Bacillus subtilis rplD Large ribosomal subunit protein uL4 [P42921]

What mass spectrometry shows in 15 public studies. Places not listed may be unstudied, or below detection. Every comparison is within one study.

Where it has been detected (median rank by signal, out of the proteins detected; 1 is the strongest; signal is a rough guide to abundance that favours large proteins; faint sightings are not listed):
* cultured cells | no. 120 of 1600 (9 studies, middle half 53 to 160)
* pellicle biofilm | no. 180 of 2500 (1 study)
* spores | no. 310 of 1500 (2 studies, 110 to 510)
* spores and germinating cells | no. 520 of 1500 (1 study)

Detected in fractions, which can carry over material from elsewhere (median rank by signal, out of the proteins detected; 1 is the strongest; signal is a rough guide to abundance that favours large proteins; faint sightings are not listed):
* cultured cells, soluble fraction | no. 83 of 1700 (1 study)
* cultured cells, cytosol | no. 80 of 930 (2 studies, 39 to 120)

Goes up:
* ymcA deletion vs wild type, before heat shock — Bacillus subtilis cultures grown in LB medium at 37 °C — 2.3x (n=3)
* moderate high-pressure superdormant spores vs initial dormant spores — spores of Bacillus subtilis strain PS533 — 1.7x (n=4)

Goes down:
* 3% ethanol (60 min) vs untreated — Bacillus subtilis PY79 wild-type cells — 1.7x (n=3)
* 3% ethanol (60 min) vs untreated, in stressosome deletion strain — Bacillus subtilis PY79 cells with clean deletion of rsbRA-rsbS and all other stressosome components — 1.9x (n=3)
* 3% ethanol (60 min) vs untreated, in rsbRA/rsbS stop-codon strain — Bacillus subtilis PY79 cells with stop codons in rsbRA and rsbS and deletion of other stressosome components — 1.9x (n=3)
* transition phase vs late exponential phase, wild type — Bacillus subtilis 168 cells grown in LB — 2.4x (n=4)
* transition phase vs late exponential phase, ymcA deletion — Bacillus subtilis 168 cells grown in LB — 1.5x (n=4)
* 32 h vs 8 h of biofilm growth — pellicle biofilm of Bacillus subtilis NCIB 3610 — 1.6x (n=3)